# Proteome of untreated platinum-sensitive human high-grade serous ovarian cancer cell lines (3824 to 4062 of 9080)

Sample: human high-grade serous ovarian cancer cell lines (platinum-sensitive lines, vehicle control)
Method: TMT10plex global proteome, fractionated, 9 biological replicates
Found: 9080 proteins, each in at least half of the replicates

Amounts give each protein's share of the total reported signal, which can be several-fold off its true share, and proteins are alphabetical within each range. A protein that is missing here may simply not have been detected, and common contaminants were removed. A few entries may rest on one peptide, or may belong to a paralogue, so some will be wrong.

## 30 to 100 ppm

| gene | accession | protein |
| --- | --- | --- |
| ABCB10 | Q9NRK6 | ATP-binding cassette sub-family B member 10, mitochondrial |
| ABHD14B | Q96IU4 | Putative protein-lysine deacylase ABHD14B |
| ACP6 | Q9NPH0 | Lysophosphatidic acid phosphatase type 6 |
| ACTBL2 | Q562R1 | Beta-actin-like protein 2 |
| ACTR8 | Q9H981 | Actin-related protein 8 |
| ADGRE5 | P48960 | Adhesion G protein-coupled receptor E5 |
| ADPRS | Q9NX46 | ADP-ribosylhydrolase ARH3 |
| ANAPC4 | Q9UJX5 | Anaphase-promoting complex subunit 4 |
| ANKRD27 | Q96NW4 | Ankyrin repeat domain-containing protein 27 |
| AP4E1 | Q9UPM8 | AP-4 complex subunit epsilon-1 |
| APC | P25054 | Adenomatous polyposis coli protein |
| ARFIP2 | P53365 | Arfaptin-2 |
| ATF2 | P15336 | Cyclic AMP-dependent transcription factor ATF-2 |
| ATG2B | Q96BY7 | Autophagy-related protein 2 homolog B |
| ATG4B | Q9Y4P1 | Cysteine protease ATG4B |
| ATG5 | Q9H1Y0 | Autophagy protein 5 |
| ATP11B | Q9Y2G3 | Phospholipid-transporting ATPase IF |
| ATP11C | Q8NB49 | Phospholipid-transporting ATPase IG |
| ATP6V0A2 | Q9Y487 | V-type proton ATPase 116 kDa subunit a 2 |
| ATP6V1B1 | P15313 | V-type proton ATPase subunit B, kidney isoform |
| AXL | P30530 | Tyrosine-protein kinase receptor UFO |
| B4GALT1 | P15291 | Beta-1,4-galactosyltransferase 1 |
| BABAM2 | Q9NXR7 | BRISC and BRCA1-A complex member 2 |
| BAP1 | Q92560 | Ubiquitin carboxyl-terminal hydrolase BAP1 |
| BCL10 | O95999 | B-cell lymphoma/leukemia 10 |
| BCL2L13 | Q9BXK5 | Bcl-2-like protein 13 |
| BCL9 | O00512 | B-cell CLL/lymphoma 9 protein |
| BCL9L | Q86UU0 | B-cell CLL/lymphoma 9-like protein |
| BECN1 | Q14457 | Beclin-1 |
| BRD8 | Q9H0E9 | Bromodomain-containing protein 8 |
| BSDC1 | Q9NW68 | BSD domain-containing protein 1 |
| C1orf50 | Q9BV19 | Uncharacterized protein C1orf50 |
| CACUL1 | Q86Y37 | CDK2-associated and cullin domain-containing protein 1 |
| CARHSP1 | Q9Y2V2 | Calcium-regulated heat-stable protein 1 |
| CASP7 | P55210 | Caspase-7 |
| CCDC43 | Q96MW1 | Coiled-coil domain-containing protein 43 |
| CCDC97 | Q96F63 | Coiled-coil domain-containing protein 97 |
| CCNA2 | P20248 | Cyclin-A2 |
| CDCA5 | Q96FF9 | Sororin |
| CDCA8 | Q53HL2 | Borealin |
| CDK5RAP1 | Q96SZ6 | Mitochondrial tRNA methylthiotransferase CDK5RAP1 |
| CENPC | Q03188 | Centromere protein C |
| CFAP298 | P57076 | Cilia- and flagella-associated protein 298 |
| CFDP1 | Q9UEE9 | Craniofacial development protein 1 |
| CHCHD6 | Q9BRQ6 | MICOS complex subunit MIC25 |
| CHD5 | Q8TDI0 | Chromodomain-helicase-DNA-binding protein 5 |
| CHMP1A | Q9HD42 | Charged multivesicular body protein 1a |
| CHMP6 | Q96FZ7 | Charged multivesicular body protein 6 |
| CISD1 | Q9NZ45 | CDGSH iron-sulfur domain-containing protein 1 |
| CP | P00450 | Ceruloplasmin |
| CPNE2 | Q96FN4 | Copine-2 |
| CPVL | Q9H3G5 | Probable serine carboxypeptidase CPVL |
| CSTF2 | P33240 | Cleavage stimulation factor subunit 2 |
| CYB5R4 | Q7L1T6 | Cytochrome b5 reductase 4 |
| DHODH | Q02127 | Dihydroorotate dehydrogenase (quinone), mitochondrial |
| DNAJB12 | Q9NXW2 | DnaJ homolog subfamily B member 12 |
| DNAJC16 | Q9Y2G8 | DnaJ homolog subfamily C member 16 |
| DNAJC5 | Q9H3Z4 | DnaJ homolog subfamily C member 5 |
| DPCD | Q9BVM2 | Protein DPCD |
| DPH1 | Q9BZG8 | 2-(3-amino-3-carboxypropyl)histidine synthase subunit 1 |
| DROSHA | Q9NRR4 | Ribonuclease 3 |
| DSN1 | Q9H410 | Kinetochore-associated protein DSN1 homolog |
| EARS2 | Q5JPH6 | Nondiscriminating glutamyl-tRNA synthetase EARS2, mitochondrial |
| EIF1AD | Q8N9N8 | Probable RNA-binding protein EIF1AD |
| EML1 | O00423 | Echinoderm microtubule-associated protein-like 1 |
| EPM2AIP1 | Q7L775 | EPM2A-interacting protein 1 |
| ERCC5 | P28715 | DNA excision repair protein ERCC-5 |
| ERGIC2 | Q96RQ1 | Endoplasmic reticulum-Golgi intermediate compartment protein 2 |
| EXOSC1 | Q9Y3B2 | Exosome complex component CSL4 |
| EXOSC7 | Q15024 | Exosome complex component RRP42 |
| FAHD2B | Q6P2I3 | Oxaloacetate tautomerase FAHD2B, mitochondrial |
| FAM107B | Q9H098 | Protein FAM107B |
| FAM136A | Q96C01 | Protein FAM136A |
| FAM162A | Q96A26 | Protein FAM162A |
| FARS2 | O95363 | Phenylalanine--tRNA ligase, mitochondrial |
| FAU | P62861 | Ubiquitin-like FUBI-ribosomal protein eS30 fusion protein |
| FERMT1 | Q9BQL6 | Fermitin family homolog 1 |
| FILIP1L | Q4L180 | Filamin A-interacting protein 1-like |
| FIS1 | Q9Y3D6 | Mitochondrial fission 1 protein |
| FNTA | P49354 | Protein farnesyltransferase/geranylgeranyltransferase type-1 subunit alpha |
| FOSL1 | P15407 | Fos-related antigen 1 |
| FRG1 | Q14331 | Protein FRG1 |
| FRMD4A | Q9P2Q2 | FERM domain-containing protein 4A |
| FTH1 | P02794 | Ferritin heavy chain |
| GADD45GIP1 | Q8TAE8 | Large ribosomal subunit protein mL64 |
| GALM | Q96C23 | Galactose mutarotase |
| GALNT14 | Q96FL9 | Polypeptide N-acetylgalactosaminyltransferase 14 |
| GALNT3 | Q14435 | Polypeptide N-acetylgalactosaminyltransferase 3 |
| GINS3 | Q9BRX5 | DNA replication complex GINS protein PSF3 |
| GLTP | Q9NZD2 | Glycolipid transfer protein |
| GNA12 | Q03113 | Guanine nucleotide-binding protein subunit alpha-12 |
| GNAO1 | P09471 | Guanine nucleotide-binding protein G(o) subunit alpha |
| GNAQ | P50148 | Guanine nucleotide-binding protein G(q) subunit alpha |
| GNG12 | Q9UBI6 | Guanine nucleotide-binding protein G(I)/G(S)/G(O) subunit gamma-12 |
| GPR89B | P0CG08 | Golgi pH regulator B |
| GPRC5A | Q8NFJ5 | Retinoic acid-induced protein 3 |
| GSE1 | Q14687 | Genetic suppressor element 1 |
| GSTZ1 | O43708 | Maleylacetoacetate isomerase |
| HAGH | Q16775 | Hydroxyacylglutathione hydrolase, mitochondrial |
| HAUS2 | Q9NVX0 | HAUS augmin-like complex subunit 2 |
| HAUS5 | O94927 | HAUS augmin-like complex subunit 5 |
| HKDC1 | Q2TB90 | Hexokinase HKDC1 |
| HPS5 | Q9UPZ3 | BLOC-2 complex member HPS5 |
| HSDL1 | Q3SXM5 | Inactive hydroxysteroid dehydrogenase-like protein 1 |
| IBA57 | Q5T440 | Iron-sulfur cluster assembly factor IBA57, mitochondrial |
| ICE2 | Q659A1 | Little elongation complex subunit 2 |
| IDH3G | P51553 | Isocitrate dehydrogenase [NAD] subunit gamma, mitochondrial |
| IFRD1 | O00458 | Interferon-related developmental regulator 1 |
| INTS2 | Q9H0H0 | Integrator complex subunit 2 |
| ITGB8 | P26012 | Integrin beta-8 |
| KDM5B | Q9UGL1 | Lysine-specific demethylase 5B |
| KIFC3 | Q9BVG8 | Kinesin-like protein KIFC3 |
| KLHDC4 | Q8TBB5 | Kelch domain-containing protein 4 |
| LACTB | P83111 | Serine beta-lactamase-like protein LACTB, mitochondrial |
| LAMB3 | Q13751 | Laminin subunit beta-3 |
| LDAH | Q9H6V9 | Lipid droplet-associated hydrolase |
| LRCH4 | O75427 | Leucine-rich repeat and calponin homology domain-containing protein 4 |
| LRRC1 | Q9BTT6 | Leucine-rich repeat-containing protein 1 |
| LRRC42 | Q9Y546 | Leucine-rich repeat-containing protein 42 |
| LRRC57 | Q8N9N7 | Leucine-rich repeat-containing protein 57 |
| MAEA | Q7L5Y9 | E3 ubiquitin-protein transferase MAEA |
| MAN1A2 | O60476 | Mannosyl-oligosaccharide 1,2-alpha-mannosidase IB |
| MBD2 | Q9UBB5 | Methyl-CpG-binding domain protein 2 |
| MCAT | Q8IVS2 | Malonyl-CoA-acyl carrier protein transacylase, mitochondrial |
| MED16 | Q9Y2X0 | Mediator of RNA polymerase II transcription subunit 16 |
| MGMT | P16455 | Methylated-DNA--protein-cysteine methyltransferase |
| MICALL2 | Q8IY33 | MICAL-like protein 2 |
| MID1 | O15344 | E3 ubiquitin-protein ligase Midline-1 |
| MKRN2 | Q9H000 | E3 ubiquitin-protein ligase makorin-2 |
| MMAB | Q96EY8 | Corrinoid adenosyltransferase MMAB |
| MNAT1 | P51948 | CDK-activating kinase assembly factor MAT1 |
| MPST | P25325 | 3-mercaptopyruvate sulfurtransferase |
| MPZL1 | O95297 | Myelin protein zero-like protein 1 |
| MRI1 | Q9BV20 | Methylthioribose-1-phosphate isomerase |
| MRPL49 | Q13405 | Large ribosomal subunit protein mL49 |
| MRPS18A | Q9NVS2 | Large ribosomal subunit protein mL66 |
| MRPS26 | Q9BYN8 | Small ribosomal subunit protein mS26 |
| MRRF | Q96E11 | Ribosome-recycling factor, mitochondrial |
| MUC16 | Q8WXI7 | Mucin-16 |
| MYD88 | Q99836 | Myeloid differentiation primary response protein MyD88 |
| NAA40 | Q86UY6 | N-alpha-acetyltransferase 40 |
| NADK2 | Q4G0N4 | NAD kinase 2, mitochondrial |
| NDRG2 | Q9UN36 | Protein NDRG2 |
| NDUFA4 | O00483 | Cytochrome c oxidase subunit NDUFA4 |
| NDUFAB1 | O14561 | Acyl carrier protein, mitochondrial |
| NDUFS8 | O00217 | NADH dehydrogenase [ubiquinone] iron-sulfur protein 8, mitochondrial |
| NENF | Q9UMX5 | Neudesin |
| NFIC | P08651 | Nuclear factor 1 C-type |
| NFX1 | Q12986 | Transcriptional repressor NF-X1 |
| NHSL1 | Q5SYE7 | NHS-like protein 1 |
| NIPSNAP3A | Q9UFN0 | Protein NipSnap homolog 3A |
| NSMCE2 | Q96MF7 | E3 SUMO-protein ligase NSE2 |
| NUBP2 | Q9Y5Y2 | Cytosolic Fe-S cluster assembly factor NUBP2 |
| OSBPL10 | Q9BXB5 | Oxysterol-binding protein-related protein 10 |
| OXSM | Q9NWU1 | 3-oxoacyl-[acyl-carrier-protein] synthase, mitochondrial |
| PACSIN3 | Q9UKS6 | Protein kinase C and casein kinase substrate in neurons protein 3 |
| PBXIP1 | Q96AQ6 | Pre-B-cell leukemia transcription factor-interacting protein 1 |
| PDZD11 | Q5EBL8 | PDZ domain-containing protein 11 |
| PIP4K2A | P48426 | Phosphatidylinositol 5-phosphate 4-kinase type-2 alpha |
| PITPNM1 | O00562 | Membrane-associated phosphatidylinositol transfer protein 1 |
| PKP3 | Q9Y446 | Plakophilin-3 |
| POLR2I | P36954 | DNA-directed RNA polymerase II subunit RPB9 |
| POP4 | O95707 | Ribonuclease P protein subunit p29 |
| POU2F1 | P14859 | POU domain, class 2, transcription factor 1 |
| PRCP | P42785 | Lysosomal Pro-X carboxypeptidase |
| PSMB8 | P28062 | Proteasome subunit beta type-8 |
| PTMS | P20962 | Parathymosin |
| PTRH2 | Q9Y3E5 | Peptidyl-tRNA hydrolase 2, mitochondrial |
| RAB11FIP5 | Q9BXF6 | Rab11 family-interacting protein 5 |
| RAB13 | P51153 | Ras-related protein Rab-13 |
| RAB21 | Q9UL25 | Ras-related protein Rab-21 |
| RAB23 | Q9ULC3 | Ras-related protein Rab-23 |
| RAB3B | P20337 | Ras-related protein Rab-3B |
| RABEP2 | Q9H5N1 | Rab GTPase-binding effector protein 2 |
| RANBP9 | Q96S59 | Ran-binding protein 9 |
| RASA2 | Q15283 | Ras GTPase-activating protein 2 |
| RBBP9 | O75884 | Serine hydrolase RBBP9 |
| RBMS3 | Q6XE24 | RNA-binding motif, single-stranded-interacting protein 3 |
| RC3H1 | Q5TC82 | Roquin-1 |
| RCOR3 | Q9P2K3 | REST corepressor 3 |
| RER1 | O15258 | Protein RER1 |
| RIMOC1 | A6NDU8 | RAB7A-interacting MON1-CCZ1 complex subunit 1 |
| RIOX1 | Q9H6W3 | Ribosomal oxygenase 1 |
| RMND1 | Q9NWS8 | Required for meiotic nuclear division protein 1 homolog |
| RNASEH2B | Q5TBB1 | Ribonuclease H2 subunit B |
| RNF2 | Q99496 | E3 ubiquitin-protein ligase RING2 |
| RNPS1 | Q15287 | RNA-binding protein with serine-rich domain 1 |
| RPE | Q96AT9 | Ribulose-phosphate 3-epimerase |
| RPS6KA5 | O75582 | Ribosomal protein S6 kinase alpha-5 |
| RPS6KA6 | Q9UK32 | Ribosomal protein S6 kinase alpha-6 |
| RRAGB | Q5VZM2 | Ras-related GTP-binding protein B |
| S100A10 | P60903 | Protein S100-A10 |
| S100A14 | Q9HCY8 | Protein S100-A14 |
| SEC14L2 | O76054 | SEC14-like protein 2 |
| SH3RF1 | Q7Z6J0 | E3 ubiquitin-protein ligase SH3RF1 |
| SIRT1 | Q96EB6 | NAD-dependent protein deacetylase sirtuin-1 |
| SLAIN2 | Q9P270 | SLAIN motif-containing protein 2 |
| SLC12A7 | Q9Y666 | Solute carrier family 12 member 7 |
| SMARCD1 | Q96GM5 | SWI/SNF-related matrix-associated actin-dependent regulator of chromatin subfamily D member 1 |
| SMG6 | Q86US8 | Telomerase-binding protein EST1A |
| SMG9 | Q9H0W8 | Nonsense-mediated mRNA decay factor SMG9 |
| SNRNP27 | Q8WVK2 | U4/U6.U5 small nuclear ribonucleoprotein 27 kDa protein |
| SORCS2 | Q96PQ0 | VPS10 domain-containing receptor SorCS2 |
| SOWAHC | Q53LP3 | Ankyrin repeat domain-containing protein SOWAHC |
| SPAST | Q9UBP0 | Spastin |
| SRC | P12931 | Proto-oncogene tyrosine-protein kinase Src |
| SRSF2 | Q01130 | Serine/arginine-rich splicing factor 2 |
| STEAP3 | Q658P3 | Metalloreductase STEAP3 |
| STK25 | O00506 | Serine/threonine-protein kinase 25 |
| SUMF2 | Q8NBJ7 | Inactive C-alpha-formylglycine-generating enzyme 2 |
| TACO1 | Q9BSH4 | Translational activator of cytochrome c oxidase 1 |
| TAP1 | Q03518 | Antigen peptide transporter 1 |
| TGS1 | Q96RS0 | Trimethylguanosine synthase |
| THEM6 | Q8WUY1 | Protein THEM6 |
| TICAM2 | Q86XR7 | TIR domain-containing adapter molecule 2 |
| TMED3 | Q9Y3Q3 | Transmembrane emp24 domain-containing protein 3 |
| TONSL | Q96HA7 | Tonsoku-like protein |
| TRAPPC10 | P48553 | Trafficking protein particle complex subunit 10 |
| TRIM27 | P14373 | Zinc finger protein RFP |
| TUT4 | Q5TAX3 | Terminal uridylyltransferase 4 |
| UBAP1 | Q9NZ09 | Ubiquitin-associated protein 1 |
| UBP1 | Q9NZI7 | Upstream-binding protein 1 |
| UBQLN4 | Q9NRR5 | Ubiquilin-4 |
| UBXN6 | Q9BZV1 | UBX domain-containing protein 6 |
| UQCRB | P14927 | Cytochrome b-c1 complex subunit 7 |
| USP22 | Q9UPT9 | Ubiquitin carboxyl-terminal hydrolase 22 |
| UTP3 | Q9NQZ2 | Something about silencing protein 10 |
| VPS13B | Q7Z7G8 | Intermembrane lipid transfer protein VPS13B |
| VPS26B | Q4G0F5 | Vacuolar protein sorting-associated protein 26B |
| VTA1 | Q9NP79 | Vacuolar protein sorting-associated protein VTA1 homolog |
| WASL | O00401 | Actin nucleation-promoting factor WASL |
| WDFY1 | Q8IWB7 | WD repeat and FYVE domain-containing protein 1 |
| WDR4 | P57081 | tRNA (guanine-N(7)-)-methyltransferase non-catalytic subunit WDR4 |
| XRCC4 | Q13426 | DNA repair protein XRCC4 |
| YEATS4 | O95619 | YEATS domain-containing protein 4 |
| YIPF3 | Q9GZM5 | Protein YIPF3 |
| ZGPAT | Q8N5A5 | Zinc finger CCCH-type with G patch domain-containing protein |
| ZNF462 | Q96JM2 | Zinc finger protein 462 |
| ZNF609 | O15014 | Zinc finger protein 609 |